Relative abundance of small molecules in plasma of mice bearing A375 human melanoma xenografts on a control diet

Immunocompromised mice carried subcutaneous tumours grown from A375, a BRAF-mutant human melanoma cell line. They were fed a standard control diet, and plasma was taken by cardiac puncture at the end of the experiment. Metabolites were quantified with a targeted kit that measures amino acids, biogenic amines, organic acids, fatty acids and bile acids.

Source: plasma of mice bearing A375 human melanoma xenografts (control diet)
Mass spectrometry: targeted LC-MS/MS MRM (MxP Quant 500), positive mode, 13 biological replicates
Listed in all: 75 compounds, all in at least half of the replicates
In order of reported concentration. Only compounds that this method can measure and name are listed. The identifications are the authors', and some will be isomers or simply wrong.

metabolite	detected_in
Lactic acid	13/13
Glutamine	13/13
Alanine	13/13
Taurine	13/13
Lysine	13/13
Glycine	13/13
Valine	13/13
Oleic acid	13/13
Leucine	13/13
Threonine	13/13
Arginine	13/13
Serine	13/13
Tryptophan	13/13
Citrulline	13/13
Isoleucine	13/13
Proline	13/13
Phenylalanine	13/13
Tyrosine	13/13
Ornithine	13/13
Histidine	13/13
Hippuric acid	13/13
Methionine	13/13
Glutamic acid	13/13
Succinic acid	13/13
Asparagine	13/13
Cysteine	13/13
Betaine	13/13
Choline	13/13
Linoleic acid	13/13
trans-4-Hydroxyproline	13/13
Aspartic acid	13/13
Cystine	13/13
2-Aminoadipic acid	13/13
Creatinine	13/13
DHA	13/13
Indoxyl sulfate	13/13
2-Aminobutyric acid	13/13
Arachidonic acid	13/13
cis-Aconitic acid	13/13
Homocysteine	13/13
p-Cresol sulfate	13/13
FA 21:1	13/13
FA 20:2	13/13
1-Methylhistidine	13/13
Dimethylarginine	13/13
Histamine	13/13
Serotonin	13/13
beta-Alanine	13/13
3-Methylhistidine	13/13
Sarcosine	13/13
Kynurenine	13/13
Putrescine	13/13
Methionine sulfoxide	13/13
Homoarginine	13/13
5-Aminopentanoic acid	13/13
Spermidine	13/13
Phenylacetylglycine	13/13
Taurocholic acid	13/13
Tauromuricholic acid	13/13
Eicosatrienoic acid	13/13
Indoleacetic acid	13/13
SDMA	13/13
EPA	13/13
Carnosine	13/13
Proline betaine	13/13
3-Indolepropionic acid	13/13
Anserine	13/13
GABA	13/13
Trigonelline	13/13
Tetradecanedioic acid	13/13
3-Aminobutyric acid	13/13
Taurochenodeoxycholic acid	13/13
Cholic acid	13/13
Taurodeoxycholic acid	13/13
Deoxycholic acid	10/13

Lactic acid has the largest share, followed by glutamine, alanine, taurine and lysine. Uraemic toxins made by gut bacteria, such as indoxyl sulfate and p-cresol sulfate, are present at low levels. Several bile acids and 3-aminobutyric acid were not detected.